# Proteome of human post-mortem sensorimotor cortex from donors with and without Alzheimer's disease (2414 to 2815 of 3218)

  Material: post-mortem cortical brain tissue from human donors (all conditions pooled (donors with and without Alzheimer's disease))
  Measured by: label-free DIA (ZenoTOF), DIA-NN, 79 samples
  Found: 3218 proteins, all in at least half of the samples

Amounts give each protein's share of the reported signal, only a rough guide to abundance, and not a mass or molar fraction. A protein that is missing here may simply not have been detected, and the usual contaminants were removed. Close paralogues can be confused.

Gene	Abundance (ppm)
SSR4	28
NEO1	28
NUBPL	28
HSPB8	28
CPSF7	28
USP10	28
DLGAP3	28
FBXO41	28
KYAT1	28
VPS33A	28
ADAR	28
FBXL18	28
TST	28
PPP1R9A	28
FMOD	28
TUBG1	28
WNK2	28
CARHSP1	28
LAMP2	28
ENAH	28
AGFG2	28
TBC1D9B	28
L2HGDH	28
EXOC8	28
HPCA	28
CABP1	28
TOMM34	28
TTR	28
COL4A1	28
GRM2	28
ECI1	28
PHAF1	28
HSD17B8	27
THRAP3	27
PIK3R1	27
HDGFL3	27
PHF5A	27
KIAA1549L	27
FNBP1	27
DYRK1A	27
NDEL1	27
BRSK2	27
PRPF8	27
NKIRAS1	27
INPP5A	27
RALB	27
RRAGA	27
PPM1A	27
GIT2	27
FXYD6	27
GCLM	27
TMEM11	27
MYO1C	27
ATOX1	27
CCDC93	27
BAG3	27
NLGN2	27
CSK	27
PPP2R2D	27
HACD3	27
PCP4	27
AKAP5	27
STXBP5L	27
EIF3K	27
PGM3	27
ARHGEF12	27
SPART	27
SQOR	27
HSCB	26
RASAL1	26
TSC22D4	26
DNAJC7	26
SNU13	26
CPNE2	26
EDC4	26
SF3A3	26
ARL1	26
PPIG	26
POLR2E	26
POTEJ	26
STRADA	26
MLST8	26
GORASP2	26
RTN4RL2	26
GAK	26
EPM2AIP1	26
UNC13A	26
CHMP7	26
CALD1	26
RABL3	26
PNPO	26
UBR4	26
GRM3	26
LMO7	26
VPS11	26
SPIRE1	26
MYL9	26
DRAP1	26
GBE1	26
SRSF11	26
ADAM10	26
HSPG2	26
ERI3	26
CISD2	26
RAB12	26
PEX19	26
FAM169A	26
PNPLA6	26
DNAJB11	25
TIAM2	25
COPG1	25
TIMM10B	25
NT5C2	25
LSM3	25
FAM131B	25
KPNA3	25
CNKSR2	25
TRIO	25
PRPS2	25
PDF	25
HDHD3	25
SLC2A1	25
CRABP1	25
PUF60	25
RPS6KA5	25
SAMHD1	25
TBK1	25
FAF1	25
FUNDC2	25
AJM1	25
ATP6V1G1	25
NDUFB8	25
COL6A3	25
RAB4A	25
MYH11	25
MAGI2	25
DTYMK	25
AP1S1	25
PDE6D	25
ADO	25
MMAB	25
MICU3	25
PGP	25
EPDR1	25
COQ8A	24
RNF123	24
SESTD1	24
ARHGAP5	24
SNF8	24
WASH3P	24
ACYP1	24
CBX3	24
ACACA	24
ARMT1	24
RBM14	24
PICK1	24
STAM2	24
CCK	24
SRP68	24
C4B	24
PTPRN	24
MRPL1	24
EPM2A	24
HDAC2	24
MTIF2	24
ANP32E	24
CNK3/IPCEF1	24
RASA1	24
NEDD4L	23
FUBP3	23
MRPL13	23
TNPO2	23
DAAM2	23
MOB1B	23
RRAGC	23
MRPL19	23
TRAPPC10	23
SLC9A1	23
SSRP1	23
TBC1D15	23
CEP41	23
SRPK2	23
SNX15	23
NDUFAF5	23
ARHGAP32	23
PPP2R5B	23
S100A10	23
SAMM50	23
LYRM7	23
HERC4	23
RAC3	23
FBXL16	23
LIMS1	23
AKT3	23
GMPPA	23
DDX46	23
UMPS	23
CHP1	23
PIK3C3	22
GDPD1	22
HOOK3	22
HMGCL	22
AFDN	22
DGKG	22
PUDP	22
HBG2	22
LYSMD2	22
PGBD5	22
GRIN1	22
SART3	22
ACSF3	22
MRTFB	22
BABAM1	22
SCN1A	22
GPNMB	22
BCKDHB	22
DPY30	22
NFU1	22
TCP11L1	22
AGO1	22
RAPGEF4	22
ARMCX3	22
MTM1	22
MRPL15	22
EIF2B3	22
DDOST	22
NTRK2	22
ATP9A	22
FAM81A	22
HMGCS1	22
GGA1	22
SHANK2	22
DCN	22
MEAK7	22
RMDN1	22
NDUFA1	22
SOD3	22
LARS2	22
CAPS	21
PDCL	21
S100A11	21
RAB3GAP1	21
APBB1	21
CFB	21
MTX3	21
SGSM1	21
RPS15	21
MRPS22	21
COPB1	21
PTP4A2	21
MRPL41	21
PPP3CC	21
MTMR9	21
FNTB	21
AP3M1	21
ASL	21
RRAS	21
ARFGEF2	21
SLC25A24	21
NDUFB6	21
NAA15	21
LGI4	21
CLIP1	21
DAZAP1	21
DNAJC11	21
PTBP1	21
ARHGAP21	21
MOCS1	21
EDIL3	21
GABRB2	21
IBA57	21
MRPL50	21
SCAMP3	21
MAP2K7	21
VCPIP1	21
STAT3	21
DHRS4	21
LMAN1	21
CHMP2B	21
EVL	21
SQSTM1	21
NCS1	21
CPNE7	20
DLGAP2	20
KCNMA1	20
TMX4	20
CLYBL	20
SRSF9	20
NOL3	20
PIN4	20
ITIH4	20
TPD52L1	20
PNMA8B	20
C2CD2L	20
MRPL53	20
HCN1	20
YOD1	20
SHISA7	20
XPOT	20
KCNQ2	20
PMM1	20
RAB8A	20
GGA3	20
COMMD2	20
AIDA	20
BCL2L13	20
UBE2Z	20
OGFR	20
KATNB1	20
PLXNB1	20
TAF15	19
LINGO1	19
MACROD2	19
APBA2	19
WDR17	19
MSRA	19
TRMT10C	19
PDK1	19
RPN2	19
STAU1	19
HEXB	19
PSMB8	19
PRKAA2	19
WDFY1	19
PITHD1	19
NT5E	19
DENND10	19
EHD4	19
PCK2	19
WDR45	19
DNAJC8	19
UBLCP1	19
RLBP1	19
PITPNB	19
ARHGEF6	19
ITPR1	19
HNMT	19
F3	19
TERF2IP	19
OSBPL2	19
MRPL18	19
VPS13A	19
HSPBP1	19
GOPC	18
ADGRL3	18
ADSL	18
ITFG1	18
MRPL46	18
RAB2B	18
ANP32B	18
BROX	18
UBE4A	18
CRP	18
RNMT	18
SNX9	18
CNN1	18
GRIA3	18
EPS15	18
C12orf57	18
SLC16A1	18
ACAD9	18
SPRYD4	18
GPSM1	18
BAG5	18
ARL6IP1	18
PEX14	18
PDAP1	18
SLC24A2	18
RTN4IP1	18
TANC2	18
PCYT1A	18
LAMA2	18
COQ3	18
TMLHE	18
BCKDK	18
MAGOHB	18
PACS2	18
ADAM11	18
WASHC4	18
CDIP1	18
SHANK1	18
TESC	18
FMN2	18
ELAVL4	18
IFT27	17
GYS1	17
DRG2	17
CASTOR2	17
BCR	17
RPE	17
ZNF512	17
BAX	17
HMGB2	17
COMMD3	17
UBE3A	17
GFRA2	17
DRG1	17
ARMC8	17
VPS50	17
MOGS	17
PRUNE1	17
HMGA1	17